RALB (Uncharacterized protein) in Cavia porcellus [A0A286XHP0]

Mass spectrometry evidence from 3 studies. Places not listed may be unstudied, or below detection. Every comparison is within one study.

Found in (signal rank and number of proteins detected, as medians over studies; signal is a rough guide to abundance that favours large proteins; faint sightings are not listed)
choroid	#1700 of 6700 (1 study)
cochlea	#860 of 1300 (1 study)
retina	#2200 of 6600 (1 study)
sclera	#3200 of 6100 (1 study)

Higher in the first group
left ventricle free wall of guinea pig hearts | aortic constriction plus isoproterenol heart failure vs sham control | 1.3x (n=4)